tam (Trans-aconitate methyltransferase) in Pseudomonas putida [Q88JV2]

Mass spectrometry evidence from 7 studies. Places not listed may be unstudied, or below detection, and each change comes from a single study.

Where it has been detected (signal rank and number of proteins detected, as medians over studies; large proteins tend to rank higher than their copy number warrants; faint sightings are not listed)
  cultured cells | #1200 of 2100 (7 studies, 1100 to 1800)

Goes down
  engineered Pseudomonas putida KT2440 strain grown in M9 minimal medium | p-coumarate added to D-alanine and L-malate vs D-alanine and L-malate alone | 2.1-fold (n=3)
  Pseudomonas putida KT2440 strain HGL0500 cultured in M9 glucose medium | isoprenol vs no isoprenol | 1.9-fold (n=3)